Rattus norvegicus Spaca1, Sperm acrosome associated 1

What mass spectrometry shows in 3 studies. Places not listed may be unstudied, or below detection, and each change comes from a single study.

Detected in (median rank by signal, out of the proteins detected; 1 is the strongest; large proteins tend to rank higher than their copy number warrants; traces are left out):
spermatids — #780 of 4200 (1 study)
spermatocytes — #950 of 4300 (1 study)
testis — #1400 of 4400 (2 studies, 1400 to 1500)
Sertoli cells — #3000 of 4400 (1 study)

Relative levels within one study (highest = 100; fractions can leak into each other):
testis 100

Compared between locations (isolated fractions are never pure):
testis vs kidney, in Rattus norvegicus: quantified only in testis (n=4)